# 40S ribosomal protein S4 (C4B63_46g77), Trypanosoma cruzi

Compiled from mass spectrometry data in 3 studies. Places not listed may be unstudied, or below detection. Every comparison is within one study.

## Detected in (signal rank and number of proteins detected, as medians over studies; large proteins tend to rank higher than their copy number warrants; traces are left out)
trypomastigotes: #120 of 2300 (1 study)

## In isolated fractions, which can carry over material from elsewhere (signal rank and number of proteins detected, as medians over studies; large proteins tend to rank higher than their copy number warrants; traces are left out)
cultured cells, soluble fraction: #150 of 2000 (1 study)

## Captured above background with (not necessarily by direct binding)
eIF4E3-GFP pull-down vs GFP alone, nutritional stress [tag pull-downs from Trypanosoma cruzi Dm28c epimastigotes expressing GFP-tagged proteins]: 2.3× (n=3)